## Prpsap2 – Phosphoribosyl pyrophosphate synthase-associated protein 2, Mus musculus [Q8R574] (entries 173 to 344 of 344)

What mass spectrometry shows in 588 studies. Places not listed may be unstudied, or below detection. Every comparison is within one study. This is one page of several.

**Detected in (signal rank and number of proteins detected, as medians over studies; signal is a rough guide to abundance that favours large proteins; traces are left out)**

glomeruli — no. 3200 of 9700 (1 study)
mixed forebrain culture — no. 1900 of 3300 (1 study)
Th17 cells — no. 2200 of 4600 (2 studies, 1400 to 2900)
cortical thymic epithelial cells — no. 1800 of 2900 (1 study)
sublingual gland — no. 2000 of 3900 (1 study)
AML12 cells — no. 2100 of 4100 (1 study)
gonadal adipose tissue — no. 2600 of 6400 (1 study)
submandibular gland — no. 2000 of 3900 (1 study)
NIH-3T3 cells — no. 2200 of 4600 (6 studies, 1300 to 2800)
gastrocnemius muscle — no. 2200 of 4700 (2 studies, 2000 to 2400)
subcutaneous white adipose tissue — no. 2500 of 5900 (2 studies, 2300 to 2700)
J774A.1 cells — no. 2600 of 5900 (1 study)
spinal cord — no. 1900 of 3400 (4 studies, 1600 to 2200)
KPK cells — no. 2000 of 3700 (1 study)
lung fibroblasts — no. 2800 of 7100 (1 study)
Hoxb8-derived neutrophils — no. 2100 of 3900 (1 study)
Hoxb8 progenitor cells — no. 2300 of 4800 (1 study)
blood myeloid cells — no. 2600 of 6000 (1 study)
liver — no. 2600 of 5600 (48 studies, middle half 2000 to 2900)
B16-F10 cells — no. 3000 of 7400 (1 study)
MH22a cells — no. 2800 of 6300 (1 study)
adipose tissue — no. 2800 of 6500 (1 study)
NCU10K cells — no. 2100 of 3600 (1 study)
podocytes — no. 3100 of 7400 (1 study)
somites — no. 3100 of 7500 (1 study)
bone marrow-derived dendritic cells — no. 2100 of 3200 (1 study)
embryo head — no. 3100 of 7400 (1 study)
leukemia stem cells — no. 2800 of 6100 (2 studies, 1500 to 4200)
ML-1 cells — no. 3100 of 7000 (1 study)
ventral tegmental area — no. 2100 of 3200 (1 study)
pericytes — no. 2700 of 5000 (1 study)
calvaria — no. 2500 of 4600 (1 study)
aorta — no. 2400 of 4200 (2 studies, 2100 to 2800)
Y1 cells — no. 2200 of 3400 (1 study)
cortical GFP-negative cells — no. 2200 of 3200 (1 study)
alveolar macrophages — no. 2400 of 4000 (1 study)
right ventricle — no. 2700 of 4900 (3 studies, 2500 to 3400)
forearm bone — no. 3100 of 6400 (1 study)
stomach — no. 3400 of 7700 (3 studies, 2500 to 4100)
granulosa cells — no. 2200 of 3200 (1 study)
circle of Willis — no. 2500 of 4000 (1 study)
anterior presomitic mesoderm — no. 3400 of 7500 (1 study)
glomerulus — no. 3100 of 6300 (3 studies, 2300 to 5200)
blood basophils — no. 2400 of 3700 (1 study)
distal colon — no. 3000 of 6000 (1 study)
cecum — no. 2600 of 4200 (1 study)
reprogrammed hepatocytes — no. 2500 of 3800 (1 study)
bEnd.3 cells — no. 2900 of 5300 (2 studies, 2800 to 3100)
heart — no. 2800 of 4800 (10 studies, middle half 2000 to 3100)
pelvis — no. 3200 of 6100 (1 study)
fibroblasts — no. 3200 of 6400 (2 studies, 2500 to 4000)
tenocytes — no. 3200 of 6200 (1 study)
hippocampal CA pyramidal cell layer — no. 2500 of 3800 (1 study)
kidney glomerulus — no. 3900 of 8800 (1 study)
colon epithelial cells — no. 3200 of 5800 (4 studies, 1800 to 4300)
cardiomyocytes — no. 3200 of 5800 (2 studies, 3000 to 3400)
cortical astrocytes — no. 3400 of 6500 (1 study)
CLU177 cells — no. 2700 of 4100 (1 study)
spinal cord stem cell cultures — no. 3000 of 4900 (1 study)
hepatocytes — no. 3800 of 7700 (2 studies, 2300 to 5200)
ileum — no. 3400 of 6100 (1 study)
kidney medullary cells — no. 2800 of 4200 (1 study)
proximal colon — no. 3300 of 5900 (1 study)
femur — no. 3400 of 6200 (1 study)
colon (Mus musculus with Citrobacter rodentium) — no. 3000 of 4700 (1 study)
posterior presomitic mesoderm — no. 3800 of 7400 (1 study)
pancreatic epithelial cells — no. 3300 of 5400 (1 study)
E0771 cells — no. 3600 of 6000 (1 study)
gonadal white adipocytes — no. 4000 of 7600 (1 study)
soleus muscle — no. 3200 of 4800 (3 studies, 2600 to 3400)
pancreatic cancer organoids — no. 3300 of 5100 (1 study)
late 2-cell embryo — no. 3400 of 5200 (2 studies, 3300 to 3400)
left ventricle — no. 3300 of 4900 (4 studies, 2700 to 3700)
heart left ventricle — no. 3500 of 5100 (2 studies)
skin fibroblasts — no. 3700 of 5400 (1 study)
intestine — no. 4700 of 7800 (2 studies, 4200 to 5200)
intestinal epithelial cells — no. 4600 of 7300 (1 study)
colon epithelium (Mus musculus with Citrobacter rodentium) — no. 4300 of 6300 (1 study)
paw skin — no. 4500 of 6900 (2 studies, 4500 to 4600)
hepatoma cells — no. 5600 of 8600 (1 study)

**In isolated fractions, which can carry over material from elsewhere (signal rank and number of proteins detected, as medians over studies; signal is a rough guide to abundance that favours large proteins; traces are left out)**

retina, membranes — no. 330 of 4200 (1 study)
neocortex, 80S ribosomes — no. 260 of 2200 (1 study)
cortical neurons, membranes — no. 350 of 1900 (1 study)
stem cells, chromatin — no. 530 of 4300 (1 study)
hippocampus, cytosol — no. 820 of 7800 (1 study)
retina photoreceptor segments, photoreceptor segments — no. 600 of 3000 (1 study)
neocortex, polysomes — no. 490 of 2000 (1 study)
bone marrow, cytoplasm — no. 990 of 7300 (1 study)
embryonic stem cells, cytosol — no. 680 of 3300 (1 study)
leptotene/zygotene spermatocytes, chromatin — no. 480 of 1700 (1 study)
cerebral cortex, cytosol — no. 1200 of 8200 (1 study)
retina outer nuclear layer, outer nuclear layer — no. 730 of 3200 (1 study)
gastrocnemius muscle, soluble fraction — no. 970 of 4300 (1 study)
brain, extracellular vesicles — no. 940 of 3700 (1 study)
brain, synaptic vesicles — no. 870 of 3100 (1 study)
cortical neuron neurites, neurites — no. 1100 of 4500 (1 study)
mesothelial cells, cytosol — no. 1100 of 4200 (1 study)
embryonic stem cells, nucleus — no. 1200 of 4200 (1 study)
cerebral cortex, synaptosomes — no. 1700 of 8100 (1 study)
striatum, synaptosomes — no. 1700 of 7800 (1 study)
cerebral cortex, synaptoneurosomes — no. 1900 of 8600 (1 study)
cortical neuron soma, soma — no. 1600 of 5800 (1 study)
hippocampus, synaptosomes — no. 1900 of 8100 (1 study)
C2C12 cells, cytoplasm — no. 1800 of 6900 (1 study)
brain microvessels, microvascular fragments — no. 2200 of 9100 (1 study)

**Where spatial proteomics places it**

cytoplasm — liver

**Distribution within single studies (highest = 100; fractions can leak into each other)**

left atrium 100, right atrium 98, right ventricle 56, left ventricle 27
brain 100, kidney 50, liver 44
spleen 100, thymus 70
blastocyst 100, morula 90, 8-cell embryo 60, 4-cell embryo 22, down to MII oocytes 10
brain 100, kidney 45, liver 43
brain 100, spleen 60, small intestine 44, large intestine 40, down to liver 21
dorsal spinal cord 100, sciatic nerve 26, dorsal root ganglion 20, paw skin 6
fractions of neural stem cells: cytosol 100, whole 61, nucleus 11
fractions of 4T1 cells: 2800 g pellet 100, large extracellular vesicles 80, blebbisomes 41, small extracellular vesicles 34, down to motile vesicles 8

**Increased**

mouse oocytes and preimplantation embryos; 8-cell embryo vs 4-cell embryo: 2.6x (n=3)
secreted proteins in concentrated culture supernatant of mouse 9091 pancreatic cancer cells; trametinib plus nintedanib (3 days) vs untreated: 2.5x (n=3)
blastocysts from C57BL/6J female x PWK/PhJ male mice, cultured in vitro from 8-cell embryos vs full-grown oocytes of C57BL/6J female mice; blastocyst vs full-grown oocyte: quantified only in Blastocyst (n=2)
cerebellum of adult mice; insulin glargine vs vehicle, in Atm knockout: 1.7x (n=3)
hearts of adult C57BL/6J mice; Alpk3 W1538X mutant (control AAV9) vs wild type: 3x (n=5)
NP-40 soluble fraction of left ventricles of 14-17 week old mice; Rbm20 P635L knock-in vs wild type: 1.8x (n=6)
NP-40 soluble fraction of left ventricles of 14-17 week old mice; Rbm20 R636Q knock-in vs wild type: 1.7x (n=6)
mini-gut organoids grown from mouse Lgr5+ intestinal stem cells in Matrigel; differentiated enterocyte-like state (Wnt inhibition with IWP-2) vs crypt-like state (Wnt stimulation with CHIR99021): 1.6x (n=3)
mini-gut organoids grown in Matrigel from mouse Lgr5+ intestinal stem cells; differentiated (Wnt inhibition, IWP-2) vs crypt-like (Wnt stimulation, CHIR99021): 1.6x (n=3)
Slc33a1 knockout KPK mouse lung cancer cells; Slc33a1 knockout with empty vector vs Slc33a1 cDNA add-back: 1.3x (n=3)
liver of C57BL/6J mice; 4 weeks vs 1 week of age: 1.7x (n=10)
cytoplasmic fraction of livers from 3-month-old C57BL/6 mice; hepatocyte-specific Atg7 knockout vs control: 1.9x
cytoplasmic fraction of livers from 3-month-old C57BL/6 mice; hepatocyte Atg7 knockout with p62 S351A vs control: 1.9x
allograft tumors of mouse melanoma cells grown in C57BL/6 mice; Ndufs4 knockout vs non-targeting control: 1.4x (n=4)
mouse MH22a hepatoma cells; tirapazamine-resistant subline (kept in 5 µM tirapazamine) vs parental line: 1.5x (n=3)
oocytes isolated from mouse ovaries; postnatal day 5 vs day 2: 10x (n=6)
FACS-sorted preCFU-E progenitors (Lin- Sca-1- c-kit+ CD41- FcgRII/III- CD150+ CD105+) from mouse bone marrow; Ptbp1 knockout vs wild type: 1.6x (n=3)
spleen of C57BL/6J mice; 4 weeks vs 1 week of age: 1.9x (n=10)

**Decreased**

CD19+ B cells sorted from lymph nodes of adult C57BL/6 mice; LPS and IL-4 (24 h) vs naive: 1.6x (n=3)
splenic CD23+ B cells from mice, purified and stimulated in vitro; TLR9 ligand added vs none, in wild-type B cells stimulated with anti-IgM and anti-CD40: 1.3x (n=4)
B cells purified from lymph nodes of adult C57BL/6 mice; anti-CD40 + IL-4 (40 h) vs naive: 2.1x (n=3)
B cells purified from lymph nodes of adult C57BL/6 mice; anti-IgM + anti-CD40 (40 h) vs naive: 1.7x (n=3)
B cells purified from lymph nodes of adult C57BL/6 mice; anti-IgM + anti-CD40 + IL-4 (40 h) vs naive: 2x (n=3)
B cells purified from lymph nodes of adult C57BL/6 mice; anti-IgM + IL-4 (40 h) vs naive: 2.3x (n=3)
EpCAM+ colonic epithelial cells sorted from distal colon of C57BL/6 mice; wild-type C. rodentium-attached cells (6 dpi) vs uninfected: 2x (n=3)
EpCAM+ colonic epithelial cells sorted from distal colon of C57BL/6 mice; CRM12 C. rodentium-attached cells (6 dpi) vs uninfected: 2x (n=3)
inguinal white adipose tissue of adult male C57BL/6J mice; high-fat diet-induced obesity vs chow-fed control: 1.6x (n=5)
intestinal epithelial cells isolated from the colon of mice; wild-type Citrobacter rodentium infection vs uninfected: 1.4x (n=2)
livers of adult female mice after 24 h fasting; hepatocyte Tsc1 knockout with RagA GTP vs wild type: 1.4x (n=4)
liver of mice; liver-specific Lonp1 knockout vs wild type: 2.2x (n=3)
quiescent primary lung fibroblasts from mice, grown to confluence in culture; 32 °C vs 37 °C, both in 350 mOsm/l medium: 1.4x (n=2)
mouse embryonic fibroblast (MEF) cells; osmotic stress (sucrose 450 mosm/L, 24 h) vs control medium, both mock transfected: 1.6x (n=5)
CD11b-positive microglia isolated from cerebrum of mice; APP NL-G-F knock-in vs wild type, 12 months old: 1.5x (n=3)
flow-sorted splenic CD4+ T cells from Plasmodium chabaudi-infected mice at day 6 of infection; activated (CD11a-positive) vs control (CD11a-negative) CD4+ T cells, in wild-type mice: 1.5x (n=3)
flow-sorted splenic CD4+ T cells from Plasmodium chabaudi-infected mice at day 6 of infection; activated (CD11a-positive) vs control (CD11a-negative) CD4+ T cells, in P2rx7 knockout mice: 1.5x (n=3)

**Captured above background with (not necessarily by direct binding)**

streptavidin pull-downs from mouse embryonic stem cells stably expressing BirA* fusion proteins; BirA*-LSD1 pull-down vs BirA*-NLS, before retinoic acid: 3.7x (n=4)
sciatic nerve axoplasm of mice, pulled down with biotinylated RNA; B2 SINE 5' fragment RNA pull-down vs biotin-only pull-down: 3.1x (n=3)
sciatic nerve axoplasm of mice, pulled down with biotinylated RNA; B2 SINE 3' fragment RNA pull-down vs biotin-only pull-down: 3.4x (n=3)

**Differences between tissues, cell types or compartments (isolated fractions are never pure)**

extracellular vesicles from mouse 4T1 breast cancer cells; MoVes vs small EVs: 3.9x lower (n=3)
extracellular vesicles from mouse 4T1 breast cancer cells; MoVes vs large EVs: 12x lower (n=3)
Mus musculus; brain capillary fraction vs whole brain lysate: 3.2x lower (n=4)
Mus musculus; isolated brain endothelial cells vs full brain tissue: 3.2x lower (n=4)
Mus musculus; dorsal spinal cord vs dorsal root ganglia: 5x higher (n=6)
Mus musculus; kidney vs brain: 2x lower (n=2)
Mus musculus; kidney vs brain: 2.3x lower (n=2)
heart tissue of mice; left atrium vs left ventricle: 3.6x higher (n=3)
Mus musculus; liver vs brain: 2.3x lower (n=2)
mouse neural stem cells; nucleus vs whole cell input: 5.2x lower (n=4)
mouse neural stem cells; nucleus vs cytosol: 8.7x lower (n=4)
heart tissue of mice; right atrium vs right ventricle: 1.7x higher (n=3)
Mus musculus T-cell blasts; TIS vs parental cell lysate: 3.4x lower (n=3)
Mus musculus T-cell blasts; exosomes vs parental cell lysate: 1.5x lower (n=3)
Mus musculus; thymus vs spleen: 1.6x lower (n=3)

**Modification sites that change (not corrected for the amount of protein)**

S124 phosphorylation (Q8R574): cortex of 4-6 week-old mice; TrkC D240A;D242A knock-in vs wild type: 1.5x higher (n=4)
S227 phosphorylation (Q8R574): mouse Ba/F3 pro-B cells expressing JAK2 V617F; Ybx1 shRNA knockdown vs non-targeting shRNA: quantified only in shNT control (n=4)
S227 phosphorylation (Q8R574): liver of mice; long-acting glucagon analogue vs vehicle, chow diet: 1.8x lower (n=4)